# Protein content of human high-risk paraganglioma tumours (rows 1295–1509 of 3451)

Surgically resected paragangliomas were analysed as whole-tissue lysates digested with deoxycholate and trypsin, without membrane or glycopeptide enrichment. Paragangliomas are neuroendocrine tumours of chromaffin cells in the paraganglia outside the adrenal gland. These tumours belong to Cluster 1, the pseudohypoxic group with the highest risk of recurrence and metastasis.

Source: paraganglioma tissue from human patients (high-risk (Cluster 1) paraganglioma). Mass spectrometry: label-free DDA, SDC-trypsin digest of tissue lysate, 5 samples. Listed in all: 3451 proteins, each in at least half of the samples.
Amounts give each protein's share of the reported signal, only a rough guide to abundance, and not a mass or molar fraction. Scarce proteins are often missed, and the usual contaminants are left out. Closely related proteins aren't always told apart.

| rank | symbol | accession | name | amount (ppm) |
| --- | --- | --- | --- | --- |
| 1295 | ENOPH1 | Q9UHY7 | Enolase-phosphatase E1 | 41 |
| 1296 | TM9SF2 | Q99805 | Transmembrane 9 superfamily member 2 | 40 |
| 1297 | EIF3G | O75821 | Eukaryotic translation initiation factor 3 subunit G | 40 |
| 1298 | STXBP5 | Q5T5C0 | Syntaxin-binding protein 5 | 40 |
| 1299 | FAM98B | Q52LJ0 | Protein FAM98B | 40 |
| 1300 | GART | P22102 | Trifunctional purine biosynthetic protein adenosine-3 | 40 |
| 1301 | COX17 | Q14061 | Cytochrome c oxidase copper chaperone | 40 |
| 1302 | SERPINB1 | P30740 | Leukocyte elastase inhibitor | 40 |
| 1303 | TOR1AIP1 | Q5JTV8 | Torsin-1A-interacting protein 1 | 40 |
| 1304 | GPD2 | P43304 | Glycerol-3-phosphate dehydrogenase, mitochondrial | 40 |
| 1305 | GYG1 | P46976 | Glycogenin-1 | 40 |
| 1306 | PSMD4 | P55036 | 26S proteasome non-ATPase regulatory subunit 4 | 40 |
| 1307 | LRG1 | P02750 | Leucine-rich alpha-2-glycoprotein | 40 |
| 1308 | COL1A1 | P02452 | Collagen alpha-1(I) chain | 40 |
| 1309 | RBBP7 | Q16576 | Histone-binding protein RBBP7 | 40 |
| 1310 | EWSR1 | Q01844 | RNA-binding protein EWS | 40 |
| 1311 | LRP1 | Q07954 | Prolow-density lipoprotein receptor-related protein 1 | 40 |
| 1312 | SNX1 | Q13596 | Sorting nexin-1 | 40 |
| 1313 | CUL3 | Q13618 | Cullin-3 | 40 |
| 1314 | MYADM | Q96S97 | Myeloid-associated differentiation marker | 40 |
| 1315 | GBF1 | Q92538 | Golgi-specific brefeldin A-resistance guanine nucleotide exchange factor 1 | 39 |
| 1316 | ME1 | P48163 | NADP-dependent malic enzyme | 39 |
| 1317 | CAVIN2 | O95810 | Caveolae-associated protein 2 | 39 |
| 1318 | RBP4 | P02753 | Retinol-binding protein 4 | 39 |
| 1319 | PYCR2 | Q96C36 | Pyrroline-5-carboxylate reductase 2 | 39 |
| 1320 | LYPLA2 | O95372 | Acyl-protein thioesterase 2 | 39 |
| 1321 | PCBD1 | P61457 | Pterin-4-alpha-carbinolamine dehydratase | 39 |
| 1322 | SEPTIN6 | Q14141 | Septin-6 | 39 |
| 1323 | PGM2L1 | Q6PCE3 | Glucose 1,6-bisphosphate synthase | 39 |
| 1324 | PITPNA | Q00169 | Phosphatidylinositol transfer protein alpha isoform | 39 |
| 1325 | EFEMP1 | Q12805 | EGF-containing fibulin-like extracellular matrix protein 1 | 39 |
| 1326 | KPNA6/KPNA5 | O60684 | Importin subunit alpha-7 | 39 |
| 1327 | ERLIN2 | O94905 | Erlin-2 | 39 |
| 1328 | KIF5C/KIF5A | O60282 | Kinesin heavy chain isoform 5C | 39 |
| 1329 | MPC2 | O95563 | Mitochondrial pyruvate carrier 2 | 39 |
| 1330 | CPPED1 | Q9BRF8 | Serine/threonine-protein phosphatase CPPED1 | 39 |
| 1331 | ACTR10 | Q9NZ32 | Actin-related protein 10 | 39 |
| 1332 | PNPT1 | Q8TCS8 | Polyribonucleotide nucleotidyltransferase 1, mitochondrial | 38 |
| 1333 | C8A | P07357 | Complement component C8 alpha chain | 38 |
| 1334 | ENTPD1 | P49961 | Ectonucleoside triphosphate diphosphohydrolase 1 | 38 |
| 1335 | U2AF1/U2AF1L4 | Q01081 | Splicing factor U2AF 35 kDa subunit | 38 |
| 1336 | LSM2 | Q9Y333 | U6 snRNA-associated Sm-like protein LSm2 | 38 |
| 1337 | OSTF1 | Q92882 | Osteoclast-stimulating factor 1 | 38 |
| 1338 | ELOB | Q15370 | Elongin-B | 38 |
| 1339 | PSMB3 | P49720 | Proteasome subunit beta type-3 | 38 |
| 1340 | SARM1 | Q6SZW1 | NAD(+) hydrolase SARM1 | 38 |
| 1341 | RALY | Q9UKM9 | RNA-binding protein Raly | 38 |
| 1342 | CRYL1 | Q9Y2S2 | Lambda-crystallin homolog | 38 |
| 1343 | GBA1 | P04062 | Lysosomal acid glucosylceramidase | 38 |
| 1344 | GNG12 | Q9UBI6 | Guanine nucleotide-binding protein G(I)/G(S)/G(O) subunit gamma-12 | 38 |
| 1345 | MLEC | Q14165 | Malectin | 38 |
| 1346 | PDXK | O00764 | Pyridoxal kinase | 37 |
| 1347 | GSR | P00390 | Glutathione reductase, mitochondrial | 37 |
| 1348 | TNKS1BP1 | Q9C0C2 | 182 kDa tankyrase-1-binding protein | 37 |
| 1349 | SF1 | Q15637 | Splicing factor 1 | 37 |
| 1350 | HTRA1 | Q92743 | Serine protease HTRA1 | 37 |
| 1351 | EPB41 | P11171 | Protein 4.1 | 37 |
| 1352 | PDCD5 | O14737 | Programmed cell death protein 5 | 37 |
| 1353 | SSR1 | P43307 | Translocon-associated protein subunit alpha | 37 |
| 1354 | S100A9 | P06702 | Protein S100-A9 | 37 |
| 1355 | RPS26 | P62854 | Small ribosomal subunit protein eS26 | 37 |
| 1356 | SYTL4 | Q96C24 | Synaptotagmin-like protein 4 | 37 |
| 1357 | PSMD8 | P48556 | 26S proteasome non-ATPase regulatory subunit 8 | 37 |
| 1358 | MAP2K1/MAP2K2 | Q02750 | Dual specificity mitogen-activated protein kinase kinase 1 | 37 |
| 1359 | GSTT1 | P30711 | Glutathione S-transferase theta-1 | 37 |
| 1360 | SNX2 | O60749 | Sorting nexin-2 | 37 |
| 1361 | NEFL | P07196 | Neurofilament light polypeptide | 37 |
| 1362 | VBP1 | P61758 | Prefoldin subunit 3 | 37 |
| 1363 | PRAF2 | O60831 | PRA1 family protein 2 | 37 |
| 1364 | EIF3I | Q13347 | Eukaryotic translation initiation factor 3 subunit I | 37 |
| 1365 | VPS4B | O75351 | Vacuolar protein sorting-associated protein 4B | 37 |
| 1366 | SRP72 | O76094 | Signal recognition particle subunit SRP72 | 37 |
| 1367 | HEBP2 | Q9Y5Z4 | Heme-binding protein 2 | 37 |
| 1368 | RAB1A | P62820 | Ras-related protein Rab-1A | 37 |
| 1369 | CST3 | P01034 | Cystatin-C | 36 |
| 1370 | PUF60 | Q9UHX1 | Poly(U)-binding-splicing factor PUF60 | 36 |
| 1371 | COPS8 | Q99627 | COP9 signalosome complex subunit 8 | 36 |
| 1372 | TOLLIP | Q9H0E2 | Toll-interacting protein | 36 |
| 1373 | SAR1B | Q9Y6B6 | Small COPII coat GTPase SAR1B | 36 |
| 1374 | HDHD3 | Q9BSH5 | Haloacid dehalogenase-like hydrolase domain-containing protein 3 | 36 |
| 1375 | SACM1L | Q9NTJ5 | Phosphatidylinositol-3-phosphatase SAC1 | 36 |
| 1376 | RAB3GAP1 | Q15042 | Rab3 GTPase-activating protein catalytic subunit | 36 |
| 1377 | GMPS | P49915 | GMP synthase [glutamine-hydrolyzing] | 36 |
| 1378 | IGHV3-7/IGHV3-13/IGHV3-48/… | P01780 | Immunoglobulin heavy variable 3-7 | 36 |
| 1379 | APEH | P13798 | Acylamino-acid-releasing enzyme | 36 |
| 1380 | AP1G1 | O43747 | AP-1 complex subunit gamma-1 | 36 |
| 1381 | EIF3E | P60228 | Eukaryotic translation initiation factor 3 subunit E | 36 |
| 1382 | VAMP3 | Q15836 | Vesicle-associated membrane protein 3 | 36 |
| 1383 | TKFC | Q3LXA3 | Triokinase/FMN cyclase | 36 |
| 1384 | NDUFA11 | Q86Y39 | NADH dehydrogenase [ubiquinone] 1 alpha subcomplex subunit 11 | 36 |
| 1385 | ITGA7 | Q13683 | Integrin alpha-7 | 36 |
| 1386 | UFL1 | O94874 | E3 UFM1-protein ligase 1 | 36 |
| 1387 | PTPN11 | Q06124 | Tyrosine-protein phosphatase non-receptor type 11 | 35 |
| 1388 | NSFL1C | Q9UNZ2 | NSFL1 cofactor p47 | 35 |
| 1389 | MPV17 | P39210 | Mitochondrial inner membrane protein Mpv17 | 35 |
| 1390 | FECH | P22830 | Ferrochelatase, mitochondrial | 35 |
| 1391 | HIGD2A | Q9BW72 | HIG1 domain family member 2A, mitochondrial | 35 |
| 1392 | UBQLN2 | Q9UHD9 | Ubiquilin-2 | 35 |
| 1393 | ADSS2 | P30520 | Adenylosuccinate synthetase isozyme 2 | 35 |
| 1394 | CLGN | O14967 | Calmegin | 35 |
| 1395 | DDRGK1 | Q96HY6 | DDRGK domain-containing protein 1 | 35 |
| 1396 | PPME1 | Q9Y570 | Protein phosphatase methylesterase 1 | 35 |
| 1397 | CLTB | P09497 | Clathrin light chain B | 35 |
| 1398 | NUDT21 | O43809 | Cleavage and polyadenylation specificity factor subunit 5 | 35 |
| 1399 | SAFB | Q15424 | Scaffold attachment factor B1 | 35 |
| 1400 | TOMM22 | Q9NS69 | Mitochondrial import receptor subunit TOM22 homolog | 35 |
| 1401 | KLC2 | Q9H0B6 | Kinesin light chain 2 | 35 |
| 1402 | NUP93 | Q8N1F7 | Nuclear pore complex protein Nup93 | 35 |
| 1403 | SYP | P08247 | Synaptophysin | 35 |
| 1404 | PRKACA | P17612 | cAMP-dependent protein kinase catalytic subunit alpha | 34 |
| 1405 | ESYT2 | A0FGR8 | Extended synaptotagmin-2 | 34 |
| 1406 | CDV3 | Q9UKY7 | Protein CDV3 homolog | 34 |
| 1407 | EIF4E | P06730 | Eukaryotic translation initiation factor 4E | 34 |
| 1408 | IFI16 | Q16666 | Gamma-interferon-inducible protein 16 | 34 |
| 1409 | BAG3 | O95817 | BAG family molecular chaperone regulator 3 | 34 |
| 1410 | BTF3 | P20290 | Transcription factor BTF3 | 34 |
| 1411 | ACOT2/ACOT1 | P49753 | Acyl-coenzyme A thioesterase 2, mitochondrial | 34 |
| 1412 | PRKAR1A | P10644 | cAMP-dependent protein kinase type I-alpha regulatory subunit | 34 |
| 1413 | CFI | P05156 | Complement factor I | 34 |
| 1414 | PSMA1 | P25786 | Proteasome subunit alpha type-1 | 34 |
| 1415 | SEC61A1 | P61619 | Protein transport protein Sec61 subunit alpha isoform 1 | 33 |
| 1416 | PRKACB | P22694 | cAMP-dependent protein kinase catalytic subunit beta | 33 |
| 1417 | PDCD4 | Q53EL6 | Programmed cell death protein 4 | 33 |
| 1418 | SORD | Q00796 | Sorbitol dehydrogenase | 33 |
| 1419 | TYMP | P19971 | Thymidine phosphorylase | 33 |
| 1420 | ARHGAP17 | Q68EM7 | Rho GTPase-activating protein 17 | 33 |
| 1421 | PSMA4 | P25789 | Proteasome subunit alpha type-4 | 33 |
| 1422 | FLNC | Q14315 | Filamin-C | 33 |
| 1423 | GLRX | P35754 | Glutaredoxin-1 | 33 |
| 1424 | EIF2AK2 | P19525 | Interferon-induced, double-stranded RNA-activated protein kinase | 33 |
| 1425 | SH3GLB2 | Q9NR46 | Endophilin-B2 | 33 |
| 1426 | PPP5C | P53041 | Serine/threonine-protein phosphatase 5 | 33 |
| 1427 | DNPH1 | O43598 | 5-hydroxymethyl-dUMP N-hydrolase | 33 |
| 1428 | GFM1 | Q96RP9 | Elongation factor G, mitochondrial | 33 |
| 1429 | FAF2 | Q96CS3 | FAS-associated factor 2 | 33 |
| 1430 | HCFC1 | P51610 | Host cell factor 1 | 33 |
| 1431 | UBAP2L | Q14157 | Ubiquitin-associated protein 2-like | 33 |
| 1432 | DNAJC5 | Q9H3Z4 | DnaJ homolog subfamily C member 5 | 33 |
| 1433 | OCIAD1 | Q9NX40 | OCIA domain-containing protein 1 | 33 |
| 1434 | SNRPN/SNRPB | P63162 | Small nuclear ribonucleoprotein-associated protein N | 33 |
| 1435 | PDLIM4 | P50479 | PDZ and LIM domain protein 4 | 32 |
| 1436 | HSD17B11 | Q8NBQ5 | Estradiol 17-beta-dehydrogenase 11 | 32 |
| 1437 | SCAMP1 | O15126 | Secretory carrier-associated membrane protein 1 | 32 |
| 1438 | LARP1 | Q6PKG0 | La-related protein 1 | 32 |
| 1439 | PSMB4 | P28070 | Proteasome subunit beta type-4 | 32 |
| 1440 | NCALD | P61601 | Neurocalcin-delta | 32 |
| 1441 | APOC1 | P02654 | Apolipoprotein C-I | 32 |
| 1442 | MAT2B | Q9NZL9 | Methionine adenosyltransferase 2 subunit beta | 32 |
| 1443 | PREPL | Q4J6C6 | Prolyl endopeptidase-like | 32 |
| 1444 | PPM1A | P35813 | Protein phosphatase 1A | 32 |
| 1445 | SNX6 | Q9UNH7 | Sorting nexin-6 | 32 |
| 1446 | DAZAP1 | Q96EP5 | DAZ-associated protein 1 | 32 |
| 1447 | LAMTOR1 | Q6IAA8 | Ragulator complex protein LAMTOR1 | 32 |
| 1448 | PREP | P48147 | Prolyl endopeptidase | 32 |
| 1449 | SMARCC2 | Q8TAQ2 | SWI/SNF complex subunit SMARCC2 | 32 |
| 1450 | SARNP | P82979 | SAP domain-containing ribonucleoprotein | 32 |
| 1451 | MAP1S | Q66K74 | Microtubule-associated protein 1S | 32 |
| 1452 | YARS2 | Q9Y2Z4 | Tyrosine--tRNA ligase, mitochondrial | 32 |
| 1453 | AIP | O00170 | AH receptor-interacting protein | 31 |
| 1454 | IFIT5 | Q13325 | Interferon-induced protein with tetratricopeptide repeats 5 | 31 |
| 1455 | CHCHD3 | Q9NX63 | MICOS complex subunit MIC19 | 31 |
| 1456 | SORBS1 | Q9BX66 | Sorbin and SH3 domain-containing protein 1 | 31 |
| 1457 | SGTA | O43765 | Small glutamine-rich tetratricopeptide repeat-containing protein alpha | 31 |
| 1458 | GCLC | P48506 | Glutamate--cysteine ligase catalytic subunit | 31 |
| 1459 | VAC14 | Q08AM6 | Protein VAC14 homolog | 31 |
| 1460 | NUDT5 | Q9UKK9 | ADP-sugar pyrophosphatase | 31 |
| 1461 | EEF1E1 | O43324 | Eukaryotic translation elongation factor 1 epsilon-1 | 31 |
| 1462 | NDUFA13 | Q9P0J0 | NADH dehydrogenase [ubiquinone] 1 alpha subcomplex subunit 13 | 31 |
| 1463 | API5 | Q9BZZ5 | Apoptosis inhibitor 5 | 31 |
| 1464 | NAE1 | Q13564 | NEDD8-activating enzyme E1 regulatory subunit | 31 |
| 1465 | CLEC3B | P05452 | Tetranectin | 31 |
| 1466 | DYNC1I1 | O14576 | Cytoplasmic dynein 1 intermediate chain 1 | 31 |
| 1467 | GSS | P48637 | Glutathione synthetase | 30 |
| 1468 | UBA3 | Q8TBC4 | NEDD8-activating enzyme E1 catalytic subunit | 30 |
| 1469 | PSMD10 | O75832 | 26S proteasome non-ATPase regulatory subunit 10 | 30 |
| 1470 | REEP5 | Q00765 | Receptor expression-enhancing protein 5 | 30 |
| 1471 | SRP54 | P61011 | Signal recognition particle subunit SRP54 | 30 |
| 1472 | TMEM245 | Q9H330 | Transmembrane protein 245 | 30 |
| 1473 | PLOD1 | Q02809 | Procollagen-lysine,2-oxoglutarate 5-dioxygenase 1 | 30 |
| 1474 | CORO1A | P31146 | Coronin-1A | 30 |
| 1475 | MT-ND4 | P03905 | NADH-ubiquinone oxidoreductase chain 4 | 30 |
| 1476 | SMS | P52788 | Spermine synthase | 30 |
| 1477 | RBM39 | Q14498 | RNA-binding protein 39 | 30 |
| 1478 | ACOT13 | Q9NPJ3 | Acyl-coenzyme A thioesterase 13 | 30 |
| 1479 | RTN1 | Q16799 | Reticulon-1 | 30 |
| 1480 | WASHC5 | Q12768 | WASH complex subunit 5 | 30 |
| 1481 | MYH14 | Q7Z406 | Myosin-14 | 30 |
| 1482 | NPC2 | P61916 | NPC intracellular cholesterol transporter 2 | 30 |
| 1483 | RBM8A | Q9Y5S9 | RNA-binding protein 8A | 30 |
| 1484 | ATAD1 | Q8NBU5 | Outer mitochondrial transmembrane helix translocase | 29 |
| 1485 | PRDX4 | Q13162 | Peroxiredoxin-4 | 29 |
| 1486 | HEXB | P07686 | Beta-hexosaminidase subunit beta | 29 |
| 1487 | VCAN | P13611 | Versican core protein | 29 |
| 1488 | ITGA6 | P23229 | Integrin alpha-6 | 29 |
| 1489 | KGD4 | P82909 | Alpha-ketoglutarate dehydrogenase component 4 | 29 |
| 1490 | TRIM2 | Q9C040 | Tripartite motif-containing protein 2 | 29 |
| 1491 | ENPP2 | Q13822 | Autotaxin | 29 |
| 1492 | MMUT | P22033 | Methylmalonyl-CoA mutase, mitochondrial | 29 |
| 1493 | MYO5A | Q9Y4I1 | Unconventional myosin-Va | 29 |
| 1494 | SNAP25 | P60880 | Synaptosomal-associated protein 25 | 29 |
| 1495 | BOLA2 | Q9H3K6 | BolA-like protein 2 | 29 |
| 1496 | PRKCA | P17252 | Protein kinase C alpha type | 29 |
| 1497 | GCDH | Q92947 | Glutaryl-CoA dehydrogenase, mitochondrial | 29 |
| 1498 | EIF3H | O15372 | Eukaryotic translation initiation factor 3 subunit H | 29 |
| 1499 | COMMD9 | Q9P000 | COMM domain-containing protein 9 | 28 |
| 1500 | NDUFS5 | O43920 | NADH dehydrogenase [ubiquinone] iron-sulfur protein 5 | 28 |
| 1501 | ROCK2 | O75116 | Rho-associated protein kinase 2 | 28 |
| 1502 | KLC1 | Q07866 | Kinesin light chain 1 | 28 |
| 1503 | FUBP3 | Q96I24 | Far upstream element-binding protein 3 | 28 |
| 1504 | MAOA | P21397 | Amine oxidase [flavin-containing] A | 28 |
| 1505 | POR | P16435 | NADPH--cytochrome P450 reductase | 28 |
| 1506 | APOO | Q9BUR5 | MICOS complex subunit MIC26 | 28 |
| 1507 | CHD4/CHD3 | Q14839 | Chromodomain-helicase-DNA-binding protein 4 | 28 |
| 1508 | FLOT2 | Q14254 | Flotillin-2 | 28 |
| 1509 | PSAT1 | Q9Y617 | Phosphoserine aminotransferase | 28 |